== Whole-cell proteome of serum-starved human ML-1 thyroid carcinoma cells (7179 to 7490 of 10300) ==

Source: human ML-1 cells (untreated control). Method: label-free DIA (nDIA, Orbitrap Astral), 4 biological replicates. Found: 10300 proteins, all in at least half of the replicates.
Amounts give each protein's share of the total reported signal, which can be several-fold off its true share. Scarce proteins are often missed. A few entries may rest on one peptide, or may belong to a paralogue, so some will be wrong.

gene name	description	abundance (ppm)
SLC5A6	Sodium-dependent multivitamin transporter	6.7
DPY19L4	Probable C-mannosyltransferase DPY19L4	6.7
RFLNB	Refilin-B	6.7
PSEN1	Presenilin-1	6.6
GPR180	Integral membrane protein GPR180	6.6
SUPT7L	STAGA complex 65 subunit gamma	6.6
E2F6	Transcription factor E2F6	6.6
NOL12	Nucleolar protein 12	6.6
HEXD	Hexosaminidase D	6.6
SERPINI1	Neuroserpin	6.6
ANKRD40	Ankyrin repeat domain-containing protein 40	6.6
CHD6	Chromodomain-helicase-DNA-binding protein 6	6.6
BCL2L11	Bcl-2-like protein 11	6.6
FERMT3	Fermitin family homolog 3	6.6
MCUB	Calcium uniporter regulatory subunit MCUb, mitochondrial	6.6
FBXL17	F-box/LRR-repeat protein 17	6.6
CRYL1	Lambda-crystallin homolog	6.6
MINK1	Misshapen-like kinase 1	6.6
RAB3A	Ras-related protein Rab-3A	6.6
NMB	Neuromedin-B	6.6
ELF2	ETS-related transcription factor Elf-2	6.6
TAF1A	TATA box-binding protein-associated factor RNA polymerase I subunit A	6.6
ALKBH2	DNA oxidative demethylase ALKBH2	6.6
PREX1	Phosphatidylinositol 3,4,5-trisphosphate-dependent Rac exchanger 1 protein	6.6
ABI3BP	Target of Nesh-SH3	6.6
NAV3	Neuron navigator 3	6.6
ELOVL7	Very long chain fatty acid elongase 7	6.6
SETMAR	Histone-lysine N-methyltransferase SETMAR	6.6
TDRD3	Tudor domain-containing protein 3	6.6
STARD3	StAR-related lipid transfer protein 3	6.6
KANSL3	KAT8 regulatory NSL complex subunit 3	6.5
MRPL32	Large ribosomal subunit protein bL32m	6.5
TMEM208	Transmembrane protein 208	6.5
GMIP	GEM-interacting protein	6.5
IFI44L	Interferon-induced protein 44-like	6.5
NFKBIB	NF-kappa-B inhibitor beta	6.5
BTBD2	BTB/POZ domain-containing protein 2	6.5
LYSMD3	LysM and putative peptidoglycan-binding domain-containing protein 3	6.5
MSANTD2	Myb/SANT-like DNA-binding domain-containing protein 2	6.5
CHEK1	Serine/threonine-protein kinase Chk1	6.5
ZBTB33	Transcriptional regulator Kaiso	6.5
R3HCC1L	Coiled-coil domain-containing protein R3HCC1L	6.5
ATP13A3	Polyamine-transporting ATPase 13A3	6.5
F10	Coagulation factor X	6.5
ADGRE2	Adhesion G protein-coupled receptor E2	6.5
SV2A	Synaptic vesicle glycoprotein 2A	6.5
DTNB	Dystrobrevin beta	6.5
TRIM59	Tripartite motif-containing protein 59	6.5
SHISA5	Protein shisa-5	6.5
USP33	Ubiquitin carboxyl-terminal hydrolase 33	6.5
MTUS1	Microtubule-associated tumor suppressor 1	6.5
SGPP1	Sphingosine-1-phosphate phosphatase 1	6.5
GRK6	G protein-coupled receptor kinase 6	6.5
MAP4K2	Mitogen-activated protein kinase kinase kinase kinase 2	6.5
STARD5	StAR-related lipid transfer protein 5	6.5
LRP4	Low-density lipoprotein receptor-related protein 4	6.5
CPNE4	Copine-4	6.5
GAS2L1	GAS2-like protein 1	6.5
DDO	D-aspartate oxidase	6.5
DNAJC25	DnaJ homolog subfamily C member 25	6.5
HIGD2A	HIG1 domain family member 2A, mitochondrial	6.5
PHOSPHO1	Phosphoethanolamine/phosphocholine phosphatase	6.4
FBRS	Probable fibrosin-1	6.4
SYDE1	Rho GTPase-activating protein SYDE1	6.4
LRP5	Low-density lipoprotein receptor-related protein 5	6.4
RGL1	Ral guanine nucleotide dissociation stimulator-like 1	6.4
JADE2	E3 ubiquitin-protein ligase Jade-2	6.4
LRR1	Leucine-rich repeat protein 1	6.4
MNT	Max-binding protein MNT	6.4
JUN	Transcription factor Jun	6.4
CCNL1	Cyclin-L1	6.4
CYB561D2	Transmembrane reductase CYB561D2	6.4
AFF1	AF4/FMR2 family member 1	6.4
SLC25A35	Solute carrier family 25 member 35	6.4
DPP8	Dipeptidyl peptidase 8	6.4
RRP36	Ribosomal RNA processing protein 36 homolog	6.4
TUBGCP5	Gamma-tubulin complex component 5	6.4
CDK11A	Cyclin-dependent kinase 11A	6.4
MED28	Mediator of RNA polymerase II transcription subunit 28	6.4
TPPP	Tubulin polymerization-promoting protein	6.4
CCNT2	Cyclin-T2	6.4
DKK1	Dickkopf-related protein 1	6.4
WDR89	WD repeat-containing protein 89	6.4
LYST	Lysosomal-trafficking regulator	6.4
ZNF24	Zinc finger protein 24	6.4
DYRK1A	Dual specificity tyrosine-phosphorylation-regulated kinase 1A	6.4
PTK2B	Protein-tyrosine kinase 2-beta	6.4
ABHD17B	Alpha/beta hydrolase domain-containing protein 17B	6.4
CWC25	Pre-mRNA-splicing factor CWC25 homolog	6.4
DENND6A	Protein DENND6A	6.4
VGF	Neurosecretory protein VGF	6.4
CTDSP1	Carboxy-terminal domain RNA polymerase II polypeptide A small phosphatase 1	6.4
B4GALT3	Beta-1,4-galactosyltransferase 3	6.4
CTBS	Di-N-acetylchitobiase	6.4
POLK	DNA polymerase kappa	6.4
TBL1Y	F-box-like/WD repeat-containing protein TBL1Y	6.4
ZEB1	Zinc finger E-box-binding homeobox 1	6.4
TGFBR1	TGF-beta receptor type-1	6.4
MTRES1	Mitochondrial transcription rescue factor 1	6.4
PIBF1	Progesterone-induced-blocking factor 1	6.4
ALKBH7	Alpha-ketoglutarate-dependent dioxygenase alkB homolog 7, mitochondrial	6.4
CLCN5	H(+)/Cl(-) exchange transporter 5	6.3
MAP3K3	Mitogen-activated protein kinase kinase kinase 3	6.3
POM121	Nuclear envelope pore membrane protein POM 121	6.3
CASC3	Protein CASC3	6.3
FURIN	Furin	6.3
PUS10	tRNA pseudouridine synthase Pus10	6.3
THAP4	Peroxynitrite isomerase THAP4	6.3
FGD4	FYVE, RhoGEF and PH domain-containing protein 4	6.3
USF2	Upstream stimulatory factor 2	6.3
EAF1	ELL-associated factor 1	6.3
ZNF48	Zinc finger protein 48	6.3
ATRN	Attractin	6.3
DYNC2I1	Cytoplasmic dynein 2 intermediate chain 1	6.3
PRRX2	Paired mesoderm homeobox protein 2	6.3
PLBD1	Phospholipase B-like 1	6.3
NADK	NAD kinase	6.3
PRDM2	PR domain zinc finger protein 2	6.3
SPRY4	Protein sprouty homolog 4	6.3
RELB	Transcription factor RelB	6.3
GZF1	GDNF-inducible zinc finger protein 1	6.3
DENND11	DENN domain-containing protein 11	6.3
ING1	Inhibitor of growth protein 1	6.3
FBXL19	F-box/LRR-repeat protein 19	6.3
ARG2	Arginase-2, mitochondrial	6.3
BBS4	BBSome complex member BBS4	6.3
SLC23A2	Solute carrier family 23 member 2	6.3
VRK3	Serine/threonine-protein kinase VRK3	6.3
LRCH1	Leucine-rich repeat and calponin homology domain-containing protein 1	6.3
IFT70A	Intraflagellar transport protein 70A	6.3
GDPD1	Lysophospholipase D GDPD1	6.3
AIG1	Androgen-induced gene 1 protein	6.3
LEPROTL1	Leptin receptor overlapping transcript-like 1	6.3
ZNF574	Zinc finger protein 574	6.3
NEK2	Serine/threonine-protein kinase Nek2	6.3
ZNF106	Zinc finger protein 106	6.2
JCAD	Junctional cadherin 5-associated protein	6.2
TBC1D7	TBC1 domain family member 7	6.2
ARMC5	Armadillo repeat-containing protein 5	6.2
UEVLD	Ubiquitin-conjugating enzyme E2 variant 3	6.2
RECQL4	ATP-dependent DNA helicase Q4	6.2
HNMT	Histamine N-methyltransferase	6.2
ALAS1	5-aminolevulinate synthase, non-specific, mitochondrial	6.2
EXT1	Exostosin-1	6.2
BACE1	Beta-secretase 1	6.2
IFT172	Intraflagellar transport protein 172 homolog	6.2
RPS6KC1	Ribosomal protein S6 kinase delta-1	6.2
PCGF3	Polycomb group RING finger protein 3	6.2
CHTF8	Chromosome transmission fidelity protein 8 homolog	6.2
RPUSD4	Pseudouridylate synthase RPUSD4, mitochondrial	6.2
PRR12	Proline-rich protein 12	6.2
MARCHF6	E3 ubiquitin-protein ligase MARCHF6	6.2
CXCL16	C-X-C motif chemokine 16	6.2
SLC6A12	Sodium- and chloride-dependent betaine transporter	6.2
PLSCR3	Phospholipid scramblase 3	6.2
SLBP	Histone RNA hairpin-binding protein	6.2
SLC39A1	Zinc transporter ZIP1	6.2
MAPKBP1	Mitogen-activated protein kinase-binding protein 1	6.2
ATP8B2	Phospholipid-transporting ATPase ID	6.2
CTDNEP1	CTD nuclear envelope phosphatase 1	6.2
LATS1	Serine/threonine-protein kinase LATS1	6.2
RAB39B	Ras-related protein Rab-39B	6.2
MCRS1	Microspherule protein 1	6.2
TNIK	TRAF2 and NCK-interacting protein kinase	6.2
TRIM14	Tripartite motif-containing protein 14	6.2
UBASH3B	Ubiquitin-associated and SH3 domain-containing protein B	6.2
AFF2	AF4/FMR2 family member 2	6.2
NACC2	Nucleus accumbens-associated protein 2	6.2
ORC1	Origin recognition complex subunit 1	6.2
KAT2A	Histone acetyltransferase KAT2A	6.2
MUC1	Mucin-1	6.2
HMCN1	Hemicentin-1	6.2
BCL2L12	Bcl-2-like protein 12	6.2
FADS2	Acyl-CoA 6-desaturase	6.1
ST7L	Suppressor of tumorigenicity 7 protein-like	6.1
R3HDM1	R3H domain-containing protein 1	6.1
RAB36	Ras-related protein Rab-36	6.1
CNTLN	Centlein	6.1
AKAP10	A-kinase anchor protein 10, mitochondrial	6.1
FBXW8	F-box/WD repeat-containing protein 8	6.1
ARHGAP23	Rho GTPase-activating protein 23	6.1
PCGF1	Polycomb group RING finger protein 1	6.1
SIRT6	NAD-dependent protein deacylase sirtuin-6	6.1
SH3RF1	E3 ubiquitin-protein ligase SH3RF1	6.1
TBC1D25	TBC1 domain family member 25	6.1
FZD2	Frizzled-2	6.1
LMO3	LIM domain only protein 3	6.1
TMEM51	Transmembrane protein 51	6.1
RBFA	Putative ribosome-binding factor A, mitochondrial	6.1
DTD2	D-aminoacyl-tRNA deacylase 2	6.1
OAS1	2'-5'-oligoadenylate synthase 1	6.1
COL3A1	Collagen alpha-1(III) chain	6.1
S1PR3	Sphingosine 1-phosphate receptor 3	6.1
RAB11A	Ras-related protein Rab-11A	6.1
KLHL18	Kelch-like protein 18	6.1
FLCN	Folliculin	6.1
DTX2	Probable E3 ubiquitin-protein ligase DTX2	6.1
RAD1	Cell cycle checkpoint protein RAD1	6.1
TMEM94	Transmembrane protein 94	6.1
RIT1	GTP-binding protein Rit1	6.1
PLD1	Phospholipase D1	6.1
CEBPD	CCAAT/enhancer-binding protein delta	6.1
ST3GAL1	CMP-N-acetylneuraminate-beta-galactosamide-alpha-2,3-sialyltransferase 1	6.1
MDFIC	MyoD family inhibitor domain-containing protein	6.1
GPATCH2	G patch domain-containing protein 2	6.1
EPHB3	Ephrin type-B receptor 3	6.1
PKIG	cAMP-dependent protein kinase inhibitor gamma	6.1
KIF20B	Kinesin-like protein KIF20B	6.1
PRMT9	Protein arginine N-methyltransferase 9	6
PCGF2	Polycomb group RING finger protein 2	6
LRRC58	Leucine-rich repeat-containing protein 58	6
INPP5B	Type II inositol 1,4,5-trisphosphate 5-phosphatase	6
ERRFI1	ERBB receptor feedback inhibitor 1	6
MX2	Interferon-induced GTP-binding protein Mx2	6
HAUS3	HAUS augmin-like complex subunit 3	6
COL4A3	Collagen alpha-3(IV) chain	6
LYSMD1	LysM and putative peptidoglycan-binding domain-containing protein 1	6
TAB2	TGF-beta-activated kinase 1 and MAP3K7-binding protein 2	6
NCOA3	Nuclear receptor coactivator 3	6
CSGALNACT2	Chondroitin sulfate N-acetylgalactosaminyltransferase 2	6
BCL3	B-cell lymphoma 3 protein	6
PPP1R12B	Protein phosphatase 1 regulatory subunit 12B	6
DEF6	Differentially expressed in FDCP 6 homolog	6
NFIX	Nuclear factor 1 X-type	6
MATN2	Matrilin-2	6
SECISBP2	Selenocysteine insertion sequence-binding protein 2	6
MTCL1	Microtubule cross-linking factor 1	6
KHDC4	KH homology domain-containing protein 4	6
BBS2	BBSome complex member BBS2	6
CDC25C	M-phase inducer phosphatase 3	6
NHLRC3	NHL repeat-containing protein 3	6
TTC7B	Tetratricopeptide repeat protein 7B	6
ZCCHC17	Zinc finger CCHC domain-containing protein 17	6
PRDM11	PR domain-containing protein 11	6
ST8SIA4	CMP-N-acetylneuraminate-poly-alpha-2,8-sialyltransferase	6
C1orf174	UPF0688 protein C1orf174	6
ZBTB40	Zinc finger and BTB domain-containing protein 40	6
MSRB3	Methionine-R-sulfoxide reductase B3	6
SLC22A17	Solute carrier family 22 member 17	6
TUT1	Speckle targeted PIP5K1A-regulated poly(A) polymerase	6
BCOR	BCL-6 corepressor	5.9
GBP4	Guanylate-binding protein 4	5.9
LUM	Lumican	5.9
MBD4	Methyl-CpG-binding domain protein 4	5.9
FHIT	Bis(5'-adenosyl)-triphosphatase	5.9
LGALS9	Galectin-9	5.9
TADA3	Transcriptional adapter 3	5.9
SLC4A4	Electrogenic sodium bicarbonate cotransporter 1	5.9
PLAAT3	Phospholipase A and acyltransferase 3	5.9
SNX19	Sorting nexin-19	5.9
TOP3A	DNA topoisomerase 3-alpha	5.9
MED7	Mediator of RNA polymerase II transcription subunit 7	5.9
SELENOK	Selenoprotein K	5.9
VHL	von Hippel-Lindau disease tumor suppressor	5.9
EDEM1	ER degradation-enhancing alpha-mannosidase-like protein 1	5.9
MKNK1	MAP kinase-interacting serine/threonine-protein kinase 1	5.9
EPC2	Enhancer of polycomb homolog 2	5.9
FGF1	Fibroblast growth factor 1	5.9
CDPF1	Cysteine-rich DPF motif domain-containing protein 1	5.9
LY6E	Lymphocyte antigen 6E	5.9
DNAAF2	Protein kintoun	5.9
SALL2	Sal-like protein 2	5.9
INTS6L	Integrator complex subunit 6-like	5.9
RFX3	Transcription factor RFX3	5.9
USP18	Ubl carboxyl-terminal hydrolase 18	5.9
BMPR2	Bone morphogenetic protein receptor type-2	5.9
DMWD	Dystrophia myotonica WD repeat-containing protein	5.9
MTIF3	Translation initiation factor IF-3, mitochondrial	5.9
TRIM46	Tripartite motif-containing protein 46	5.9
ARHGAP8	Rho GTPase-activating protein 8	5.9
TSKU	Tsukushi	5.9
PIAS1	E3 SUMO-protein ligase PIAS1	5.9
METTL6	tRNA N(3)-cytidine methyltransferase METTL6	5.9
MT-ATP8	ATP synthase F(0) complex subunit 8	5.9
MLPH	Melanophilin	5.9
KIF18B	Kinesin-like protein KIF18B	5.9
CKS2	Cyclin-dependent kinases regulatory subunit 2	5.9
MEX3B	RNA-binding protein MEX3B	5.9
JMJD7	Bifunctional peptidase and (3S)-lysyl hydroxylase JMJD7	5.9
TYW3	tRNA wybutosine-synthesizing protein 3 homolog	5.9
HPSE	Heparanase	5.8
RAPGEF3	Rap guanine nucleotide exchange factor 3	5.8
CHML	Rab proteins geranylgeranyltransferase component A 2	5.8
ACD	Adrenocortical dysplasia protein homolog	5.8
SMUG1	Single-strand selective monofunctional uracil DNA glycosylase	5.8
MAP2K5	Dual specificity mitogen-activated protein kinase kinase 5	5.8
SLC29A3	Equilibrative nucleoside transporter 3	5.8
NCKAP5L	Nck-associated protein 5-like	5.8
FBXW11	F-box/WD repeat-containing protein 11	5.8
ZFY	Zinc finger Y-chromosomal protein	5.8
PBX1	Pre-B-cell leukemia transcription factor 1	5.8
MAP3K6	Mitogen-activated protein kinase kinase kinase 6	5.8
NEMP1	Nuclear envelope integral membrane protein 1	5.8
GPRASP2	G-protein coupled receptor-associated sorting protein 2	5.8
PGAP1	GPI inositol-deacylase	5.8
HAL	Histidine ammonia-lyase	5.8
C9orf40	Uncharacterized protein C9orf40	5.8
FHOD3	FH1/FH2 domain-containing protein 3	5.8
GRB7	Growth factor receptor-bound protein 7	5.8
ESRRA	Steroid hormone receptor ERR1	5.8
ERVK3-1	Endogenous retrovirus group K3 member 1	5.8
PCNX3	Pecanex-like protein 3	5.8
NR2F6	Nuclear receptor subfamily 2 group F member 6	5.8
MAP3K5	Mitogen-activated protein kinase kinase kinase 5	5.8
FRA10AC1	Protein FRA10AC1	5.8
STS	Steryl-sulfatase	5.8
TMEM17	Transmembrane protein 17	5.8
TMEM126B	Complex I assembly factor TMEM126B, mitochondrial	5.8
DICER1	Endoribonuclease Dicer	5.8
MYPN	Myopalladin	5.8
IFT81	Intraflagellar transport protein 81 homolog	5.8
CYTH3	Cytohesin-3	5.8